Slc25a47 Solute carrier family 25 member 47 in Mus musculus

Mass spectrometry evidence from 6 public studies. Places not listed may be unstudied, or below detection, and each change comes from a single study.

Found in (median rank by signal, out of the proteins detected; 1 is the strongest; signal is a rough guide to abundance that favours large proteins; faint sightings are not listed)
- liver [#4300 of 7400 (3 studies, 4100 to 4400)]

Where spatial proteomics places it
- mitochondrion [liver]

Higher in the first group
- liver-specific Lonp1 knockout vs wild type [liver of mice]: 6.6-fold (n=3)

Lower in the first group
- hepatocyte Tsc1 knockout with RagA GTP vs wild type [livers of adult female mice after 24 h fasting]: 1.6-fold (n=4)
- advanced NASH (fibrotic) vs normal [liver of mice]: 2-fold (n=8)